**Cricetulus griseus Eukaryotic initiation factor 4A-I (I79_002748)**

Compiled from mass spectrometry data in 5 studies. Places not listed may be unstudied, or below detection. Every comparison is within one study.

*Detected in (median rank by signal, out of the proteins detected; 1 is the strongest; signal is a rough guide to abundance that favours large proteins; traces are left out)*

- CHO-K1 cells  #45 of 4400 (3 studies, 35 to 59)
- CHO-K1GS cells  #190 of 4700 (1 study)

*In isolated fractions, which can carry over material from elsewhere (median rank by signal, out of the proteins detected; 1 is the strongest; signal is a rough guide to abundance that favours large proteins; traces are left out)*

- CHO cells, subcellular fractions pooled  #140 of 4600 (1 study)
- CHO cells, culture medium  #170 of 1400 (1 study)